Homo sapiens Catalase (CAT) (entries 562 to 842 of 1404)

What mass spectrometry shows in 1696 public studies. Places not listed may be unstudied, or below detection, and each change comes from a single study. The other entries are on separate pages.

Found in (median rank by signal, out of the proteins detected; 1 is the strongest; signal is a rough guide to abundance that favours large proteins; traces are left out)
* dermal microvascular endothelial cells — rank 1200 of 6700 (2 studies, 1000 to 1300)
* dental pulp — rank 420 of 870 (1 study)
* blood serum — rank 320 of 520 (7 studies, 170 to 380)
* vitreous humor — rank 360 of 640 (1 study)
* A431/CCKBR cells — rank 840 of 3500 (1 study)
* SNU-387 cells — rank 1100 of 6300 (2 studies, 620 to 1600)
* lymphoblastoid cells — rank 850 of 3600 (2 studies, 430 to 1300)
* endothelial colony forming cells — rank 1300 of 8300 (1 study)
* testis — rank 880 of 3900 (2 studies, 660 to 1100)
* MDA-MB-231 cells — rank 970 of 4600 (36 studies, middle half 740 to 1200)
* ARPE-19 cells — rank 1200 of 6600 (2 studies, 940 to 1400)
* lymphoma cell lines — rank 1400 of 9100 (1 study)
* CCRF-CEM cells — rank 860 of 3600 (1 study)
* HAP1 cells — rank 1200 of 7000 (12 studies, middle half 1000 to 1300)
* 3D intestinal model — rank 470 of 1100 (1 study)
* Hs 578T cells — rank 1100 of 5600 (2 studies, 550 to 1600)
* dermal fibroblasts — rank 1000 of 5000 (9 studies, middle half 660 to 1300)
* induced regulatory T cells — rank 850 of 3500 (1 study)
* coronary artery endothelial cells — rank 910 of 3900 (4 studies, 280 to 1400)
* fibroblasts (Homo sapiens with Murine respirovirus) — rank 1200 of 7300 (1 study)
* feces — rank 360 of 610 (1 study)
* pluripotent stem cell-derived neurons — rank 930 of 4100 (1 study)
* municipal wastewater influent (microbial community with Homo sapiens) — rank 1400 of 9000 (1 study)
* BeWo b30 cells — rank 930 of 4000 (1 study)
* HEK293T cells (Homo sapiens with Human immunodeficiency virus 2) — rank 440 of 890 (1 study)
* cerebral cortex — rank 1100 of 5500 (5 studies, 770 to 1200)
* iPSC-derived cortical neurons — rank 1100 of 5500 (2 studies, 740 to 1400)
* A549 cells (Homo sapiens with Simian adenovirus Y25 with Severe acute respiratory syndrome coronavirus 2) — rank 1200 of 6400 (1 study)
* Huh7 cells (Homo sapiens with Severe acute respiratory syndrome coronavirus 2) — rank 1100 of 5900 (2 studies, 380 to 1900)
* HUVEC — rank 1200 of 6300 (6 studies, 980 to 2100)
* diffuse intrinsic pontine glioma cells — rank 760 of 2600 (1 study)
* RPE1 cells — rank 820 of 3000 (5 studies, 660 to 1200)
* NCI-H1568 cells — rank 1300 of 7200 (1 study)
* activated CD4+ T cells — rank 880 of 3400 (1 study)
* DKFZ-BT40 cells — rank 1100 of 5600 (1 study)
* EA.hy926 cells — rank 1400 of 7900 (2 studies, 1300 to 1400)
* Capan-2 cells — rank 1100 of 4900 (1 study)
* UM-UC-3 cells — rank 1100 of 5200 (1 study)
* Caki-2 cells — rank 880 of 3300 (1 study)
* RPTEC/TERT1 cells — rank 890 of 3300 (2 studies, 720 to 1100)
* embryo — rank 530 of 1200 (1 study)
* lentoid bodies — rank 1400 of 8700 (1 study)
* epidermal keratinocytes — rank 840 of 2900 (3 studies, 350 to 1700)
* BxPC-3 cells — rank 890 of 3300 (3 studies, 890 to 1200)
* ACHN cells — rank 910 of 3400 (1 study)
* A549-hACE2 cells — rank 1300 of 6700 (1 study)
* Expi293F cells — rank 910 of 3400 (1 study)
* brainstem — rank 990 of 4000 (1 study)
* CD8+ T cells — rank 760 of 2400 (4 studies, 220 to 820)
* SK-MEL-2 cells — rank 1300 of 6600 (1 study)
* QBI-293 cells — rank 1300 of 7000 (1 study)
* Tig120 fibroblasts — rank 920 of 3500 (1 study)
* U2OS cells — rank 1100 of 4800 (20 studies, middle half 970 to 1400)
* cortical plate — rank 800 of 2600 (1 study)
* regulatory T cells — rank 880 of 3100 (1 study)
* prefrontal cortex — rank 1100 of 5100 (2 studies, 360 to 1900)
* A549 cells (Homo sapiens with Influenza B virus) — rank 1200 of 5300 (1 study)
* LGG275 astrocytoma cells — rank 1200 of 5300 (1 study)
* RKO cells — rank 1100 of 5200 (9 studies, middle half 1000 to 1200)
* HFF-1 cells (Homo sapiens with Monkeypox virus) — rank 870 of 3000 (1 study)
* fibroblasts — rank 1200 of 5700 (6 studies, 630 to 1500)
* AGS cells — rank 1200 of 5300 (3 studies, 1000 to 1200)
* urothelial cells — rank 1400 of 7500 (1 study)
* HMC3 cells — rank 1400 of 8100 (2 studies, 1000 to 1800)
* HFFF-TERT fibroblasts (Homo sapiens with Human betaherpesvirus 5) — rank 1300 of 7000 (2 studies, 900 to 1800)
* ocular surface — rank 640 of 1600 (1 study)
* entorhinal cortex — rank 1100 of 4800 (1 study)
* brain microvascular endothelial cells — rank 1100 of 4900 (5 studies, 1000 to 1700)
* breast cell lines — rank 780 of 2300 (1 study)
* KM12SM cells — rank 1300 of 6700 (1 study)
* myoblasts (Homo sapiens with Zika virus) — rank 930 of 3300 (1 study)
* heart — rank 860 of 2800 (5 studies, 310 to 1000)
* SK-N-BE(2) cells (Homo sapiens with Human alphaherpesvirus 3) — rank 1200 of 5600 (1 study)
* RPMI-8226 cells — rank 1100 of 4900 (3 studies, 760 to 1300)
* RH36 cells — rank 1100 of 4300 (1 study)
* kidney endothelial cells — rank 1500 of 8500 (1 study)
* cultured breast cell line — rank 1400 of 6900 (1 study)
* iPSC-derived neurons — rank 1400 of 6900 (5 studies, 660 to 3300)
* esophageal epithelium — rank 830 of 2500 (1 study)
* urothelial cells (Homo sapiens with BK polyomavirus) — rank 1400 of 7500 (1 study)
* dermal lymphatic endothelial cells — rank 1100 of 4600 (1 study)
* anus — rank 850 of 2600 (1 study)
* RC-K8 cells — rank 1500 of 7800 (1 study)
* RCC4 cells — rank 1300 of 6300 (1 study)
* medial ganglionic eminence — rank 470 of 760 (1 study)
* A549 cells (Homo sapiens with Severe acute respiratory syndrome coronavirus 2) — rank 1100 of 4100 (4 studies, 840 to 1200)
* chorionic villi — rank 580 of 1100 (2 studies, 390 to 760)
* IMR-90 cells — rank 1600 of 8500 (1 study)
* lens — rank 540 of 980 (1 study)
* MCF-7 cells — rank 1100 of 4400 (34 studies, middle half 900 to 1300)
* pancreatic stellate cells — rank 1100 of 4200 (1 study)
* colon cancer cells — rank 1300 of 6100 (1 study)
* A549-hACE2 cells (Homo sapiens with Severe acute respiratory syndrome coronavirus 2) — rank 1400 of 6700 (1 study)
* SUIT-2.028 cells — rank 720 of 1700 (1 study)
* T-REx-293 cells — rank 1400 of 7100 (2 studies, 1200 to 1700)
* umbilical vein endothelial cells — rank 1300 of 5400 (5 studies, 570 to 1900)
* bone marrow mesenchymal progenitor cells — rank 1000 of 3500 (1 study)
* CHME3 cells — rank 1100 of 3800 (1 study)
* skeletal muscle myotubes — rank 1000 of 3400 (2 studies, 830 to 1200)
* U-87 MG cells — rank 1500 of 7400 (3 studies, 1200 to 1500)
* SH-SY5Y cells — rank 1500 of 7300 (14 studies, middle half 1300 to 2000)
* amniotic fluid cells — rank 740 of 1800 (3 studies, 610 to 890)
* HCT-15 cells — rank 1300 of 5900 (2 studies, 860 to 1800)
* lung endothelial cells — rank 1600 of 8500 (1 study)
* cardiac endothelial cells — rank 1600 of 8400 (1 study)
* IMR-32 cells — rank 990 of 3200 (1 study)
* brain endothelial cells — rank 1600 of 8500 (1 study)
* CD3+ T cells — rank 980 of 3100 (1 study)
* Caki-1 cells — rank 850 of 2300 (2 studies, 620 to 1100)
* BT-549 cells — rank 1400 of 5900 (4 studies, 650 to 1700)
* cancer cell lines — rank 1500 of 6900 (2 studies, 890 to 2100)
* outer annulus fibrosus — rank 690 of 1500 (1 study)
* tumor pericytes — rank 1300 of 5600 (1 study)
* 3D intestinal model (Homo sapiens with Entamoeba histolytica) — rank 630 of 1200 (1 study)
* SK-N-SH cells — rank 1000 of 3300 (1 study)
* VM-Cub-1 cells — rank 880 of 2400 (1 study)
* motor cortex — rank 1000 of 3000 (1 study)
* SCC13 cells — rank 1200 of 4400 (1 study)
* telencephalic organoids — rank 1400 of 5900 (1 study)
* conventional CD4+ T cells — rank 1000 of 3000 (1 study)
* foreskin fibroblasts — rank 1000 of 3000 (3 studies, 430 to 1300)
* MNT-1 cells — rank 1400 of 5800 (2 studies, 1200 to 1600)
* cerebellar cortex — rank 710 of 1500 (1 study)
* COR-L24 cells — rank 1700 of 8500 (1 study)
* JSQ-3 cells — rank 1100 of 3300 (1 study)
* RD cells — rank 1600 of 7700 (2 studies, 1300 to 2000)
* RT-112 cells — rank 950 of 2600 (2 studies, 490 to 1400)
* ACH-3P cells — rank 960 of 2600 (1 study)
* sperm — rank 1300 of 5000 (5 studies, 560 to 2600)
* HPNE cells — rank 1300 of 4900 (1 study)
* HFFF-TERT fibroblasts — rank 1600 of 6900 (2 studies, 1400 to 1700)
* 293T cells — rank 1400 of 5400 (2 studies, 880 to 1900)
* MelJuSo cells — rank 1300 of 5000 (2 studies, 770 to 1900)
* iPSC-derived neural cells — rank 1700 of 8300 (1 study)
* MM.1S cells — rank 1400 of 5600 (8 studies, middle half 1300 to 1700)
* aortic endothelial cells — rank 1500 of 6100 (2 studies, 850 to 2100)
* HPAF-II cells — rank 1000 of 2700 (3 studies, 720 to 1100)
* urine — rank 860 of 2000 (7 studies, 480 to 1700)
* teratoma — rank 1100 of 3400 (1 study)
* articular chondrocytes — rank 1600 of 7200 (1 study)
* induced neurons — rank 1700 of 7600 (3 studies, 720 to 4700)
* iPSC-derived myoblasts — rank 1500 of 5700 (1 study)
* tear fluid — rank 1100 of 3000 (5 studies, 650 to 1300)
* myoblasts — rank 1000 of 2700 (2 studies, 990 to 1000)
* SW480 cells — rank 1600 of 6700 (8 studies, middle half 1000 to 1900)
* bronchial epithelial cells (Homo sapiens with Severe acute respiratory syndrome-related coronavirus) — rank 1400 of 5400 (1 study)
* bone marrow stromal cells — rank 1000 of 2800 (2 studies, 620 to 1500)
* P12-ICHIKAWA cells — rank 1100 of 3300 (1 study)
* H1792 cells — rank 1100 of 2900 (1 study)
* PeTa cells — rank 1200 of 3700 (1 study)
* MCF10A cells — rank 1300 of 4500 (10 studies, middle half 1100 to 1600)
* HFFF-TERT fibroblasts (Homo sapiens with Vaccinia virus) — rank 1600 of 6900 (2 studies, 1500 to 1800)
* liver endothelial cells — rank 1800 of 8400 (1 study)
* JHOC-5 cells — rank 1600 of 6900 (2 studies, 1200 to 2100)
* alveolar type 2 epithelial cells — rank 1000 of 2600 (1 study)
* A549-ACE2 cells (Homo sapiens with Severe acute respiratory syndrome coronavirus 2) — rank 1500 of 5700 (3 studies, 620 to 1800)
* ovary — rank 1200 of 3600 (2 studies, 770 to 1600)
* coronary artery smooth muscle cells — rank 1200 of 3600 (2 studies, 1000 to 1400)
* CHLA-266 cells — rank 1000 of 2700 (1 study)
* SW1463 cells — rank 1900 of 8600 (1 study)
* substantia nigra — rank 1100 of 3200 (4 studies, 360 to 1500)
* cardiac fibroblasts — rank 1100 of 3200 (2 studies, 1000 to 1300)
* HEK293 cells — rank 1600 of 6000 (44 studies, middle half 1300 to 2000)
* HT-1080 cells — rank 1400 of 5000 (5 studies, 840 to 1700)
* astrocytes — rank 1300 of 4000 (3 studies, 590 to 2700)
* A549-ACE2 cells — rank 1500 of 5700 (3 studies, 510 to 2000)
* tear fluid and conjunctival cells — rank 680 of 1100 (1 study)
* meibomian gland carcinoma cells — rank 1300 of 3800 (1 study)
* OKF6/TERT1 cells — rank 1300 of 4100 (1 study)
* AsPC-1 cells — rank 1300 of 4000 (3 studies, 770 to 1500)
* intrahepatic cholangiocarcinoma cell lines — rank 1100 of 2700 (1 study)
* PANC-1 and stellate cell co-culture — rank 970 of 2200 (1 study)
* H1299 cells — rank 1800 of 7300 (3 studies, 1500 to 2700)
* HFE cells — rank 850 of 1700 (1 study)
* Ishikawa cells — rank 1500 of 5400 (2 studies, 810 to 2200)
* bronchial epithelial cells (Homo sapiens with Severe acute respiratory syndrome coronavirus 2) — rank 1500 of 5400 (1 study)
* trophoblast stem cells — rank 1500 of 5200 (2 studies, 910 to 2100)
* cerebral organoids — rank 1400 of 4700 (7 studies, 730 to 3700)
* SK-N-SH cells (Homo sapiens with Japanese encephalitis virus) — rank 1200 of 3200 (1 study)
* skin organoid epidermis — rank 1800 of 7100 (1 study)
* HEK293T cells — rank 1500 of 5300 (46 studies, middle half 1200 to 2000)
* SK-N-SH cells (Homo sapiens with Severe acute respiratory syndrome coronavirus 2) — rank 1400 of 4600 (1 study)
* cholangiocytes — rank 1800 of 7500 (1 study)
* A1847 cells — rank 1400 of 4400 (1 study)
* BPH1 cells — rank 840 of 1600 (1 study)
* HCC38 cells — rank 660 of 960 (1 study)
* olfactory neuroepithelial cells — rank 1200 of 2900 (1 study)
* KGN cells — rank 1400 of 4100 (3 studies, 960 to 1500)
* SK-N-SH cells (Homo sapiens with West Nile virus) — rank 1200 of 3200 (1 study)
* limbal epithelial stem cells — rank 1400 of 4100 (1 study)
* CuFi-5 cells — rank 1300 of 3700 (1 study)
* PSN1 cells — rank 2000 of 8900 (1 study)
* cytotrophoblast progenitor cells — rank 1200 of 2900 (1 study)
* BT40 cells — rank 1500 of 4600 (1 study)
* OMM2.5 cells — rank 1300 of 3400 (1 study)
* HGEK-16 gingival keratinocytes — rank 1200 of 3100 (1 study)
* amygdala — rank 900 of 1700 (1 study)
* HPAC cells — rank 1400 of 4300 (2 studies, 1100 to 1800)
* myotubes — rank 1100 of 2500 (3 studies, 840 to 1500)
* JJN-3 cells — rank 2000 of 8400 (1 study)
* patient-derived glioblastoma cells — rank 1400 of 4100 (1 study)
* iPSC-derived skeletal muscle cells — rank 750 of 1200 (1 study)
* fibroblasts (Homo sapiens with human cytomegalovirus) — rank 1800 of 6600 (1 study)
* DU145 cells — rank 1700 of 6200 (2 studies, 1400 to 2000)
* SiHa cells (Homo sapiens with Human papillomavirus type 16) — rank 1400 of 3900 (1 study)
* interventricular septum — rank 1600 of 5400 (1 study)
* HGEK-16 gingival keratinocytes (Homo sapiens with Aggregatibacter actinomycetemcomitans) — rank 1300 of 3300 (1 study)
* medulla oblongata — rank 1200 of 2900 (1 study)
* appendix — rank 1000 of 2000 (1 study)
* WaGa cells (Homo sapiens with Merkel cell polyomavirus) — rank 1500 of 4200 (1 study)
* myospheres — rank 1100 of 2500 (1 study)
* 2-cell embryo — rank 1800 of 6100 (1 study)
* keratinocytes — rank 1500 of 4100 (6 studies, 240 to 2800)
* endometrium — rank 1400 of 4000 (1 study)
* HGEK-16 gingival keratinocytes (Homo sapiens with Aggregatibacter aphrophilus) — rank 1300 of 3300 (1 study)
* HGEK-16 gingival keratinocytes (Homo sapiens with Aggregatibacter aphrophilus with Aggregatibacter actinomycetemcomitans) — rank 1300 of 3300 (1 study)
* RERF-LC-KJ cells — rank 1300 of 3300 (1 study)
* ES-2 cells — rank 1600 of 4800 (1 study)
* CaOV3 cells — rank 1700 of 5000 (1 study)
* frontal lobe — rank 1300 of 3000 (1 study)
* DAOY cells — rank 1800 of 5900 (2 studies, 1800 to 1900)
* MDA-MB-436 cells — rank 950 of 1600 (1 study)
* cortical neurons — rank 1100 of 2200 (1 study)
* HEK293T cells (Homo sapiens with Severe acute respiratory syndrome coronavirus 2) — rank 1700 of 5200 (1 study)
* 92-1 cells — rank 1300 of 2900 (1 study)
* A2780 cells — rank 1900 of 6100 (4 studies, 1400 to 2400)
* WPMY-1 cells — rank 1300 of 3100 (1 study)
* iPSC-derived astrocytes (Homo sapiens with JC polyomavirus) — rank 2100 of 7600 (1 study)
* SQ20B cells — rank 1400 of 3200 (1 study)
* HMy2.C1R cells — rank 2100 of 7700 (1 study)
* OVSAHO cells — rank 1700 of 5000 (1 study)
* iPSC-derived cardiomyocytes — rank 1900 of 6200 (5 studies, 760 to 2500)
* Flp-In 293 cells — rank 2100 of 7700 (1 study)
* Huh7 cells (Homo sapiens with Dengue virus) — rank 1000 of 1800 (1 study)
* triple-negative breast cancer cells — rank 1200 of 2300 (1 study)
* MDA-MB-415 cells — rank 1600 of 4000 (1 study)
* trophectoderm stem cells — rank 1300 of 3000 (1 study)
* iPSC-derived cardiac cells — rank 2000 of 6800 (1 study)
* LPS141 cells — rank 2000 of 6600 (1 study)
* H1975 cells — rank 1300 of 3000 (1 study)
* 143B cells — rank 1700 of 4500 (1 study)
* MIA PaCa-2 cells — rank 1800 of 5200 (11 studies, middle half 1400 to 2100)
* Merkel cell carcinoma xenograft tumor (Homo sapiens with Mus musculus) — rank 2600 of 11000 (1 study)
* WM239A cells — rank 2100 of 7200 (1 study)
* neural progenitor cells — rank 2100 of 7300 (3 studies, 870 to 3600)
* SUIT-2 cells — rank 1300 of 2500 (1 study)
* BEAS-2B cells — rank 1800 of 5100 (2 studies, 1400 to 2200)
* CHP-212 cells — rank 1100 of 1900 (1 study)
* UPMD2 cells — rank 1400 of 3200 (1 study)
* SCC-25 cells — rank 1500 of 3300 (1 study)
* SK-HEP-1 cells — rank 1500 of 3600 (1 study)
* SCC61 cells — rank 1500 of 3300 (1 study)
* PL45 cells — rank 1300 of 2500 (1 study)
* A549-ACE2 cells (Homo sapiens with Severe acute respiratory syndrome-related coronavirus) — rank 1900 of 5700 (1 study)
* iPSC-derived endothelial cells — rank 2100 of 6700 (1 study)
* iPSC-derived dopaminergic neurons — rank 2400 of 8800 (1 study)
* HK-2 cells — rank 1700 of 4600 (2 studies, 1600 to 1900)
* parietal cortex — rank 1600 of 3700 (1 study)
* SCaBER cells — rank 2000 of 5400 (1 study)
* TIG-3 cells — rank 2200 of 6700 (1 study)
* kidney organoids — rank 1700 of 3800 (2 studies, 1500 to 1800)
* dentate gyrus — rank 1900 of 4900 (1 study)
* temporal cortex — rank 2000 of 5300 (1 study)
* blood outgrowth endothelial cells — rank 2500 of 8300 (1 study)
* AMO-1 cells — rank 1700 of 3900 (2 studies, 1300 to 2200)
* HEK293 Flp-In cells — rank 2500 of 8400 (1 study)
* OV81.2 cells — rank 2400 of 7200 (1 study)
* oral squamous cell carcinoma tissue — rank 1100 of 1700 (1 study)
* 451Lu cells — rank 1800 of 4000 (1 study)
* MKL-1 cells (Homo sapiens with Merkel cell polyomavirus) — rank 1800 of 3900 (1 study)
* NCI-H1650 cells — rank 1600 of 3300 (1 study)
* ECRF24 cells — rank 1600 of 3300 (1 study)
* trophectoderm-like cells — rank 2600 of 8600 (1 study)
* OMM2.3 cells — rank 1600 of 3300 (1 study)
* hCMEC/D3 cells — rank 2100 of 5500 (2 studies, 1800 to 2400)
* iPSC-derived midbrain progenitor cells — rank 2300 of 6700 (1 study)
* SW1710 cells — rank 1400 of 2500 (1 study)
* aortic smooth muscle cells — rank 2100 of 5300 (1 study)
* MO3.13 cells — rank 1400 of 2400 (2 studies, 730 to 2100)
* AC16 cells — rank 2300 of 6500 (2 studies, 2000 to 2600)
* SUP-T1 cells — rank 1500 of 2700 (2 studies)